## myosin, light chain 4, alkali (MYL4) in Equus caballus [ENSECAP00000018586]

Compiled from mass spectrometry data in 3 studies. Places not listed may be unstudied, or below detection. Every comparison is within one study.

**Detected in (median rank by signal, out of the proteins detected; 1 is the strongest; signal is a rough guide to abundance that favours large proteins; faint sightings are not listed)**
• left atrium [rank 30 of 3100 (3 studies, 9 to 120)]
• right atrium [rank 90 of 3900 (2 studies, 8 to 170)]
• right ventricle [rank 270 of 4600 (1 study)]
• left ventricle [rank 540 of 3600 (2 studies, 330 to 740)]